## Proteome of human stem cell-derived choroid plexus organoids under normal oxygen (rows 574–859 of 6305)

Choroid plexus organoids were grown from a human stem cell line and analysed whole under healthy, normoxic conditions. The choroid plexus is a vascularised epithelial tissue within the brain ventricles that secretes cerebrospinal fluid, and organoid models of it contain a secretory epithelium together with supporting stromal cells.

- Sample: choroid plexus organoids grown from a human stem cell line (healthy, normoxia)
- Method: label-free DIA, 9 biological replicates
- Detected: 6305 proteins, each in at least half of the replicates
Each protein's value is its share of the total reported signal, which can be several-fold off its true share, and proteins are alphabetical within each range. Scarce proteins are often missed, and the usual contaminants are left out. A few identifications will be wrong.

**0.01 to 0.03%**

| gene | protein name |
| --- | --- |
| ABAT | 4-aminobutyrate aminotransferase, mitochondrial |
| ABI3BP | Target of Nesh-SH3 |
| ACAT1 | Acetyl-CoA acetyltransferase, mitochondrial |
| ACLY | ATP-citrate synthase |
| ACOT13 | Acyl-coenzyme A thioesterase 13 |
| ACOX1 | Peroxisomal acyl-coenzyme A oxidase 1 |
| ACSS2 | Acetyl-coenzyme A synthetase, cytoplasmic |
| ACTN1 | Alpha-actinin-1 |
| ADD1 | Alpha-adducin |
| ADD3 | Gamma-adducin |
| ADSS2 | Adenylosuccinate synthetase isozyme 2 |
| AGL | Glycogen debranching enzyme |
| AIFM1 | Apoptosis-inducing factor 1, mitochondrial |
| AK1 | Adenylate kinase isoenzyme 1 |
| AKAP12 | A-kinase anchor protein 12 |
| ALDH16A1 | Aldehyde dehydrogenase family 16 member A1 |
| ALDH5A1 | Succinate-semialdehyde dehydrogenase, mitochondrial |
| APMAP | Adipocyte plasma membrane-associated protein |
| ARPC5L | Actin-related protein 2/3 complex subunit 5-like protein |
| ASAH1 | Acid ceramidase |
| ATP5IF1 | ATPase inhibitor, mitochondrial |
| ATP6V1B2 | V-type proton ATPase subunit B, brain isoform |
| BASP1 | Brain acid soluble protein 1 |
| BCAT1 | Branched-chain-amino-acid aminotransferase, cytosolic |
| BDH2 | Dehydrogenase/reductase SDR family member 6 |
| BSG | Basigin |
| BUB3 | Mitotic checkpoint protein BUB3 |
| C3 | Complement C3 |
| CALD1 | Caldesmon |
| CAPN2 | Calpain-2 catalytic subunit |
| CAPRIN1 | Caprin-1 |
| CBR1 | Carbonyl reductase [NADPH] 1 |
| CCT4 | T-complex protein 1 subunit delta |
| CCT6A | T-complex protein 1 subunit zeta |
| CD63 | CD63 antigen |
| CDC42 | Cell division control protein 42 homolog |
| CDH1 | Cadherin-1 |
| CDH17 | Cadherin-17 |
| CFL2 | Cofilin-2 |
| CHMP4B | Charged multivesicular body protein 4b |
| CLTA | Clathrin light chain A |
| CLU | Clusterin |
| CNBP | CCHC-type zinc finger nucleic acid binding protein |
| CNPY2 | Protein canopy homolog 2 |
| COL18A1 | Collagen alpha-1(XVIII) chain |
| COL5A2 | Collagen alpha-2(V) chain |
| COMT | Catechol O-methyltransferase |
| CORO1B | Coronin-1B |
| CRABP1 | Cellular retinoic acid-binding protein 1 |
| CRABP2 | Cellular retinoic acid-binding protein 2 |
| CRKL | Crk-like protein |
| CRTAP | Cartilage-associated protein |
| CRYL1 | Lambda-crystallin homolog |
| CSTB | Cystatin-B |
| CTNND1 | Catenin delta-1 |
| CTPS2 | CTP synthase 2 |
| CTTN | Src substrate cortactin |
| CYB5R2 | NADH-cytochrome b5 reductase 2 |
| DARS1 | Aspartate--tRNA ligase, cytoplasmic |
| DCTN2 | Dynactin subunit 2 |
| DDAH1 | N(G),N(G)-dimethylarginine dimethylaminohydrolase 1 |
| DDX17 | Probable ATP-dependent RNA helicase DDX17 |
| DECR1 | 2,4-dienoyl-CoA reductase [(3E)-enoyl-CoA-producing], mitochondrial |
| DEK | Protein DEK |
| DENR | Density-regulated protein |
| DHX15 | ATP-dependent RNA helicase DHX15 |
| DKC1 | H/ACA ribonucleoprotein complex subunit DKC1 |
| DNAJB11 | DnaJ homolog subfamily B member 11 |
| DPP7 | Dipeptidyl peptidase 2 |
| DSC2 | Desmocollin-2 |
| DSG2 | Desmoglein-2 |
| DSTN | Destrin |
| DYNC1I2 | Cytoplasmic dynein 1 intermediate chain 2 |
| ECI1 | Enoyl-CoA delta isomerase 1, mitochondrial |
| EEA1 | Early endosome antigen 1 |
| EFTUD2 | 116 kDa U5 small nuclear ribonucleoprotein component |
| EIF2S1 | Eukaryotic translation initiation factor 2 subunit 1 |
| EIF2S3 | Eukaryotic translation initiation factor 2 subunit 3 |
| EIF3B | Eukaryotic translation initiation factor 3 subunit B |
| EIF4B | Eukaryotic translation initiation factor 4B |
| EMILIN1 | EMILIN-1 |
| ENO2 | Gamma-enolase |
| EPHX2 | Bifunctional epoxide hydrolase 2 |
| ERO1B/ERO1A | ERO1-like protein beta |
| EWSR1 | RNA-binding protein EWS |
| FAHD1 | Oxaloacetate tautomerase FAHD1, mitochondrial |
| FAP | Prolyl endopeptidase FAP |
| FBL | rRNA 2'-O-methyltransferase fibrillarin |
| FDPS | Farnesyl pyrophosphate synthase |
| FDXR | NADPH:adrenodoxin oxidoreductase, mitochondrial |
| FKBP7 | Peptidyl-prolyl cis-trans isomerase FKBP7 |
| FKBP9 | Peptidyl-prolyl cis-trans isomerase FKBP9 |
| FTH1 | Ferritin heavy chain |
| GALE | UDP-glucose 4-epimerase |
| GALM | Galactose mutarotase |
| GATD3 | Glutamine amidotransferase-like class 1 domain-containing protein 3, mitochondrial |
| GBE1 | 1,4-alpha-glucan-branching enzyme |
| GFUS | GDP-L-fucose synthase |
| GLOD4 | Glyoxalase domain-containing protein 4 |
| GMDS | GDP-mannose 4,6 dehydratase |
| GNPDA1 | Glucosamine-6-phosphate deaminase 1 |
| GRHPR | Glyoxylate reductase/hydroxypyruvate reductase |
| GSTA1/GSTA2 | Glutathione S-transferase A1 |
| GSTM3 | Glutathione S-transferase Mu 3 |
| GYS1 | Glycogen [starch] synthase, muscle |
| H1-10 | Histone H1.10 |
| H1-3 | Histone H1.3 |
| HADHA | Trifunctional enzyme subunit alpha, mitochondrial |
| HARS1 | Histidine--tRNA ligase, cytoplasmic |
| HDGFL2 | Hepatoma-derived growth factor-related protein 2 |
| HK1 | Hexokinase-1 |
| HMGB2 | High mobility group protein B2 |
| HMGB3 | High mobility group protein B3 |
| HMGCS2 | Hydroxymethylglutaryl-CoA synthase, mitochondrial |
| HNRNPA0 | Heterogeneous nuclear ribonucleoprotein A0 |
| HNRNPF | Heterogeneous nuclear ribonucleoprotein F |
| HNRNPL | Heterogeneous nuclear ribonucleoprotein L |
| HNRNPM | Heterogeneous nuclear ribonucleoprotein M |
| HPRT1 | Hypoxanthine-guanine phosphoribosyltransferase |
| HYOU1 | Hypoxia up-regulated protein 1 |
| IARS1 | Isoleucine--tRNA ligase, cytoplasmic |
| IDUA | Alpha-L-iduronidase |
| IGF2BP1 | Insulin-like growth factor 2 mRNA-binding protein 1 |
| IQGAP1 | Ras GTPase-activating-like protein IQGAP1 |
| IVD | Isovaleryl-CoA dehydrogenase, mitochondrial |
| LAMA5 | Laminin subunit alpha-5 |
| LAMP1 | Lysosome-associated membrane glycoprotein 1 |
| LAMP2 | Lysosome-associated membrane glycoprotein 2 |
| LMAN1 | Protein ERGIC-53 |
| LMNB2 | Lamin-B2 |
| LONP1 | Lon protease homolog, mitochondrial |
| LRPAP1 | Alpha-2-macroglobulin receptor-associated protein |
| LRRC47 | Leucine-rich repeat-containing protein 47 |
| LYPLA1 | Acyl-protein thioesterase 1 |
| LYZ | Lysozyme C |
| MAPRE1 | Microtubule-associated protein RP/EB family member 1 |
| MARCKS | Myristoylated alanine-rich C-kinase substrate |
| MATR3 | Matrin-3 |
| ME2 | NAD-dependent malic enzyme, mitochondrial |
| MESD | LRP chaperone MESD |
| MFAP2 | Microfibrillar-associated protein 2 |
| MMUT | Methylmalonyl-CoA mutase, mitochondrial |
| MOGS | Mannosyl-oligosaccharide glucosidase |
| MPST | 3-mercaptopyruvate sulfurtransferase |
| MTAP | S-methyl-5'-thioadenosine phosphorylase |
| MVD | Diphosphomevalonate decarboxylase |
| MYG1 | MYG1 exonuclease |
| MYH10 | Myosin-10 |
| MYH14 | Myosin-14 |
| MYL9 | Myosin regulatory light polypeptide 9 |
| MYO18A | Unconventional myosin-XVIIIa |
| MYO1C | Unconventional myosin-Ic |
| NACA | Nascent polypeptide-associated complex subunit alpha, muscle-specific form |
| NAGK | N-acetyl-D-glucosamine kinase |
| NAPRT | Nicotinate phosphoribosyltransferase |
| NAXE | NAD(P)H-hydrate epimerase |
| NEFM | Neurofilament medium polypeptide |
| NID2 | Nidogen-2 |
| NIT1 | Deaminated glutathione amidase |
| NIT2 | Omega-amidase NIT2 |
| NME2 | Nucleoside diphosphate kinase B |
| NMT1 | Glycylpeptide N-tetradecanoyltransferase 1 |
| NUDT5 | ADP-sugar pyrophosphatase |
| OLA1 | Obg-like ATPase 1 |
| P3H3 | Prolyl 3-hydroxylase 3 |
| PABPC4 | Polyadenylate-binding protein 4 |
| PABPN1 | Polyadenylate-binding protein 2 |
| PAFAH1B1 | Platelet-activating factor acetylhydrolase IB subunit beta |
| PAFAH1B3 | Platelet-activating factor acetylhydrolase IB subunit alpha1 |
| PBLD | Phenazine biosynthesis-like domain-containing protein |
| PCBD1 | Pterin-4-alpha-carbinolamine dehydratase |
| PCBP1 | Poly(rC)-binding protein 1 |
| PCBP2 | Poly(rC)-binding protein 2 |
| PCBP3/PCBP1/PCBP2 | Poly(rC)-binding protein 3 |
| PCMT1 | Protein-L-isoaspartate(D-aspartate) O-methyltransferase |
| PCNA | Proliferating cell nuclear antigen |
| PDHB | Pyruvate dehydrogenase E1 component subunit beta, mitochondrial |
| PFAS | Phosphoribosylformylglycinamidine synthase |
| PFKM | ATP-dependent 6-phosphofructokinase, muscle type |
| PGLS | 6-phosphogluconolactonase |
| PHYKPL | 5-phosphohydroxy-L-lysine phospho-lyase |
| PLEC | Plectin |
| PLPBP | Pyridoxal phosphate homeostasis protein |
| PNP | Purine nucleoside phosphorylase |
| PODXL | Podocalyxin |
| POFUT1 | GDP-fucose protein O-fucosyltransferase 1 |
| PPIC | Peptidyl-prolyl cis-trans isomerase C |
| PPIF | Peptidyl-prolyl cis-trans isomerase F, mitochondrial |
| PPP1CC/PPP1CA/PPP1CB | Serine/threonine-protein phosphatase PP1-gamma catalytic subunit |
| PPP2R1A | Serine/threonine-protein phosphatase 2A 65 kDa regulatory subunit A alpha isoform |
| PPP2R2A | Serine/threonine-protein phosphatase 2A 55 kDa regulatory subunit B alpha isoform |
| PRCP | Lysosomal Pro-X carboxypeptidase |
| PRKAR2A | cAMP-dependent protein kinase type II-alpha regulatory subunit |
| PSMB1 | Proteasome subunit beta type-1 |
| PSMB3 | Proteasome subunit beta type-3 |
| PSMB4 | Proteasome subunit beta type-4 |
| PSMB5 | Proteasome subunit beta type-5 |
| PSMC2 | 26S proteasome regulatory subunit 7 |
| PSMC4 | 26S proteasome regulatory subunit 6B |
| PSMC5 | 26S proteasome regulatory subunit 8 |
| PSMC6 | 26S proteasome regulatory subunit 10B |
| PSMD1 | 26S proteasome non-ATPase regulatory subunit 1 |
| PSMD11 | 26S proteasome non-ATPase regulatory subunit 11 |
| PSMD12 | 26S proteasome non-ATPase regulatory subunit 12 |
| PSMD2 | 26S proteasome non-ATPase regulatory subunit 2 |
| PSMD4 | 26S proteasome non-ATPase regulatory subunit 4 |
| PSMD6 | 26S proteasome non-ATPase regulatory subunit 6 |
| PSMD7 | 26S proteasome non-ATPase regulatory subunit 7 |
| PSMD8 | 26S proteasome non-ATPase regulatory subunit 8 |
| PSME1 | Proteasome activator complex subunit 1 |
| PSPC1 | Paraspeckle component 1 |
| PTBP1 | Polypyrimidine tract-binding protein 1 |
| PYCR1 | Pyrroline-5-carboxylate reductase 1, mitochondrial |
| PYGB | Glycogen phosphorylase, brain form |
| QDPR | Dihydropteridine reductase |
| RAB11B | Ras-related protein Rab-11B |
| RAB7A | Ras-related protein Rab-7a |
| RAC3/RAC1 | Ras-related C3 botulinum toxin substrate 3 |
| RBBP4/RBBP7 | Histone-binding protein RBBP4 |
| RCC1 | Regulator of chromosome condensation |
| RDX | Radixin |
| RPL10 | Large ribosomal subunit protein uL16 |
| RPL19 | Large ribosomal subunit protein eL19 |
| RPL21 | Large ribosomal subunit protein eL21 |
| RPL23 | Large ribosomal subunit protein uL14 |
| RPL23A | Large ribosomal subunit protein uL23 |
| RPL28 | Large ribosomal subunit protein eL28 |
| RPL31 | Large ribosomal subunit protein eL31 |
| RPL38 | Large ribosomal subunit protein eL38 |
| RPL9 | Large ribosomal subunit protein uL6 |
| RPN1 | Dolichyl-diphosphooligosaccharide--protein glycosyltransferase subunit 1 |
| RPS10 | Small ribosomal subunit protein eS10 |
| RPS14 | Small ribosomal subunit protein uS11 |
| RPS15A | Small ribosomal subunit protein uS8 |
| RPS17 | Small ribosomal subunit protein eS17 |
| RPS18 | Small ribosomal subunit protein uS13 |
| RPS2 | Small ribosomal subunit protein uS5 |
| RPS28 | Small ribosomal subunit protein eS28 |
| RPS4X | Small ribosomal subunit protein eS4, X isoform |
| RPS6 | Small ribosomal subunit protein eS6 |
| RPS7 | Small ribosomal subunit protein eS7 |
| RUVBL2 | RuvB-like 2 |
| S100A9 | Protein S100-A9 |
| SDHA | Succinate dehydrogenase [ubiquinone] flavoprotein subunit, mitochondrial |
| SEC13 | Protein SEC13 homolog |
| SEC23A | Protein transport protein Sec23A |
| SEC31A | Protein transport protein Sec31A |
| SF1 | Splicing factor 1 |
| SF3B2 | Splicing factor 3B subunit 2 |
| SGTA | Small glutamine-rich tetratricopeptide repeat-containing protein alpha |
| SH3BGRL3 | SH3 domain-binding glutamic acid-rich-like protein 3 |
| SKP1 | S-phase kinase-associated protein 1 |
| SLC2A1 | Solute carrier family 2, facilitated glucose transporter member 1 |
| SLC3A2 | Amino acid transporter heavy chain SLC3A2 |
| SND1 | Staphylococcal nuclease domain-containing protein 1 |
| SPON1 | Spondin-1 |
| SPTBN1 | Spectrin beta chain, non-erythrocytic 1 |
| SRI | Sorcin |
| SRP14 | Signal recognition particle 14 kDa protein |
| SSBP1 | Single-stranded DNA-binding protein, mitochondrial |
| STARD10 | START domain-containing protein 10 |
| STMN1 | Stathmin |
| SUMF2 | Inactive C-alpha-formylglycine-generating enzyme 2 |
| TCEA1 | Transcription elongation factor A protein 1 |
| THRAP3 | Thyroid hormone receptor-associated protein 3 |
| TLN1 | Talin-1 |
| TMOD3 | Tropomodulin-3 |
| TP53I3 | Quinone oxidoreductase PIG3 |
| TPM2 | Tropomyosin beta chain |
| TPM3 | Tropomyosin alpha-3 chain |
| TRA2B | Transformer-2 protein homolog beta |
| TSFM | Elongation factor Ts, mitochondrial |
| TXN | Thioredoxin |
| TXNDC12 | Thioredoxin domain-containing protein 12 |
| TXNDC17 | Thioredoxin domain-containing protein 17 |
| U2AF1 | Splicing factor U2AF 35 kDa subunit |
| U2AF2 | Splicing factor U2AF 65 kDa subunit |
| UBA2 | SUMO-activating enzyme subunit 2 |
| UBE2I | SUMO-conjugating enzyme UBC9 |
| UBE2O | (E3-independent) E2 ubiquitin-conjugating enzyme |
| UGGT1 | UDP-glucose:glycoprotein glucosyltransferase 1 |
| USP5 | Ubiquitin carboxyl-terminal hydrolase 5 |
| VPS29 | Vacuolar protein sorting-associated protein 29 |
| XDH | Xanthine dehydrogenase/oxidase |
| XPNPEP3 | Xaa-Pro aminopeptidase 3 |
| YBX1 | Y-box-binding protein 1 |